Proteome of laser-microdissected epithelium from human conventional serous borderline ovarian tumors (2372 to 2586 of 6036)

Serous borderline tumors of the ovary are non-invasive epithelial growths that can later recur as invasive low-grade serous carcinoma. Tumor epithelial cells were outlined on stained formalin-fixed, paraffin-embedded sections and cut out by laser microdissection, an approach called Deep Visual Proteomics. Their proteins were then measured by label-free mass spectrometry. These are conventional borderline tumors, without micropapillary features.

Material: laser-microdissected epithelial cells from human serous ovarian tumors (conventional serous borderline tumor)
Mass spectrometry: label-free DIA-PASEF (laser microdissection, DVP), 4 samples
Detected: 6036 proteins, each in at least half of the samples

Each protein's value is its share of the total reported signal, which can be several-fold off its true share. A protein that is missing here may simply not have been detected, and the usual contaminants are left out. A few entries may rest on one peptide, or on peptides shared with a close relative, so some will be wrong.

MRPS16: 44 ppm; NARS2: 44 ppm; ATP5MJ: 44 ppm; UBA6: 44 ppm; SELENOO: 44 ppm; LACTB2: 44 ppm; ATP2B1: 44 ppm; RRAD: 43 ppm; DNAJB6: 43 ppm; STAT1: 43 ppm; ATXN2: 43 ppm; NQO1: 43 ppm; UBXN1: 43 ppm; HLA-DQB1: 43 ppm.
GOLGB1: 43 ppm; IRAK4: 43 ppm; TLR9: 43 ppm; PHF14: 43 ppm; MRPL9: 43 ppm; GMPR: 43 ppm; PSMD4: 43 ppm; TRMT10C: 43 ppm; HMGN3: 43 ppm; DNAJC2: 43 ppm; TEAD1: 43 ppm; NOC4L: 43 ppm; CLCC1: 43 ppm; NUDT16: 43 ppm.
PTGES: 43 ppm; FADD: 43 ppm; CRKL: 43 ppm; P4HA1: 43 ppm; SWAP70: 43 ppm; TXLNA: 43 ppm; CFDP1: 43 ppm; EPS15L1: 43 ppm; ADGB: 43 ppm; LDAH: 43 ppm; SUOX: 43 ppm; BPHL: 43 ppm; PEA15: 43 ppm; COL4A2: 43 ppm.
WDR46: 43 ppm; DCAF1: 42 ppm; FBN1: 42 ppm; IGSF9: 42 ppm; PHF2: 42 ppm; NUP58: 42 ppm; TJP3: 42 ppm; SIAE: 42 ppm; PALM: 42 ppm; NUP62: 42 ppm; CYP51A1: 42 ppm; ASCC1: 42 ppm; PPIL4: 42 ppm; CORO7: 42 ppm.
RHOT2: 42 ppm; PIH1D1: 42 ppm; INO80: 42 ppm; STUB1: 42 ppm; MRPS30: 42 ppm; MCCC1: 42 ppm; CXADR: 42 ppm; PLPP2: 42 ppm; OXA1L: 42 ppm; EIF2B1: 42 ppm; A2M: 42 ppm; ACOT13: 42 ppm; YY1: 42 ppm; NIF3L1: 42 ppm.
TTC1: 42 ppm; YTHDF3: 42 ppm; NELFE: 42 ppm; DIS3: 42 ppm; M6PR: 42 ppm; THOC2: 42 ppm; PITHD1: 42 ppm; ARID1A: 42 ppm; NGDN: 42 ppm; METTL26: 42 ppm; UBE2K: 42 ppm; RNF213: 42 ppm; IFT88: 42 ppm; PACS1: 42 ppm.
CENPV: 42 ppm; TRAPPC5: 42 ppm; OCLN: 42 ppm; TRAPPC4: 42 ppm; CSDE1: 42 ppm; MMS19: 42 ppm; HMCN1: 42 ppm; PFDN6: 42 ppm; ATP9A: 42 ppm; ALDH4A1: 42 ppm; NT5DC3: 42 ppm; SORBS2: 42 ppm; BCL2L1: 42 ppm; SKIC2: 41 ppm.
TUBB8: 41 ppm; RAB21: 41 ppm; AGO2: 41 ppm; GTF3C1: 41 ppm; LTF: 41 ppm; IQGAP2: 41 ppm; INPP4B: 41 ppm; PRKCD: 41 ppm; ALPP: 41 ppm; GTF2B: 41 ppm; IRF3: 41 ppm; CDS1: 41 ppm; OSGEP: 41 ppm; SPTB: 41 ppm.
THOC1: 41 ppm; SNTB2: 41 ppm; FDFT1: 41 ppm; LLGL2: 41 ppm; CLIC6: 41 ppm; ROCK2: 41 ppm; CGGBP1: 41 ppm; YKT6: 41 ppm; INTS1: 41 ppm; NSD1: 41 ppm; HS1BP3: 41 ppm; STX7: 41 ppm; CDC40: 41 ppm; ACYP1: 41 ppm.
FGG: 41 ppm; ASF1A: 41 ppm; PUM1: 41 ppm; MISP: 41 ppm; UROD: 41 ppm; DDR1: 41 ppm; MIA2: 41 ppm; GNL2: 41 ppm; NCBP1: 41 ppm; DHODH: 41 ppm; ACO1: 41 ppm; MPG: 41 ppm; PDE12: 41 ppm; TIPRL: 41 ppm.
GNAQ: 41 ppm; DERL1: 40 ppm; XAB2: 40 ppm; GALM: 40 ppm; ARFIP2: 40 ppm; ZMYND8: 40 ppm; SCYL1: 40 ppm; OPA3: 40 ppm; VPS18: 40 ppm; NUDT5: 40 ppm; GCHFR: 40 ppm; PRKRA: 40 ppm; WDR33: 40 ppm; ZMPSTE24: 40 ppm.
PAPOLA: 40 ppm; THSD4: 40 ppm; MRPS26: 40 ppm; DYNC2H1: 40 ppm; TASOR2: 40 ppm; LARP4B: 40 ppm; NDUFA8: 40 ppm; PQBP1: 40 ppm; PHIP: 40 ppm; GSTM1: 40 ppm; ADRM1: 40 ppm; AKAP9: 40 ppm; COG6: 40 ppm; ATP6V1G1: 40 ppm.
UTP6: 40 ppm; OGFR: 40 ppm; PLEKHA7: 40 ppm; RBM28: 40 ppm; TRIM29: 40 ppm; DHX16: 39 ppm; PIN4: 39 ppm; EPM2AIP1: 39 ppm; URI1: 39 ppm; CRYL1: 39 ppm; ZNF512: 39 ppm; MRPL11: 39 ppm; RETREG3: 39 ppm; NENF: 39 ppm.
IGHV3-15/IGHV3-73/IGHV3-72: 39 ppm; STEAP3: 39 ppm; TPPP: 39 ppm; GTPBP3: 39 ppm; CYTH2: 39 ppm; UCHL3: 39 ppm; CFAP91: 39 ppm; SRPRB: 39 ppm; FKBP11: 39 ppm; HEXIM1: 39 ppm; DRG1: 39 ppm; HECTD1: 39 ppm; ABHD12: 39 ppm; CCS: 39 ppm.
RANBP3: 39 ppm; LPP: 39 ppm; TRIOBP: 39 ppm; ALG2: 39 ppm; UBASH3B: 39 ppm; ZC3H4: 39 ppm; TXNRD2: 39 ppm; OSBPL8: 39 ppm; NFKB1: 39 ppm; RRP1B: 39 ppm; NDUFS6: 39 ppm; ITPRID2: 39 ppm; ORM2: 39 ppm; KPNA3: 39 ppm.
EPHA7: 39 ppm; PUDP: 39 ppm; PPP4C: 39 ppm; PARN: 39 ppm; AP1S2: 39 ppm.